Title: rplT (Large ribosomal subunit protein bL20), Zymomonas mobilis

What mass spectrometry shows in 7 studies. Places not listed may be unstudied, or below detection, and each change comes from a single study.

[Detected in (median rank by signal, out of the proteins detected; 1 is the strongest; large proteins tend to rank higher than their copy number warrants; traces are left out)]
* cultured cells: rank 180 of 1500 (7 studies, 150 to 450)

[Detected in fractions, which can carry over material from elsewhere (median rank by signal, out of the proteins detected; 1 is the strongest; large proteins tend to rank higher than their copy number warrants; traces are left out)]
* cultured cells, culture medium: rank 330 of 1200 (1 study)

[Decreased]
* cellobiose-adapted growth vs glucose growth [cell pellets of Zymomonas mobilis ZM4 expressing Caulobacter crescentus glycosyl hydrolase GH3]: 1.5-fold (n=3)
* sucrose-adapted growth vs glucose growth [cell pellets of Zymomonas mobilis ZM4 expressing Caulobacter crescentus glycosyl hydrolase GH3]: 1.5-fold (n=3)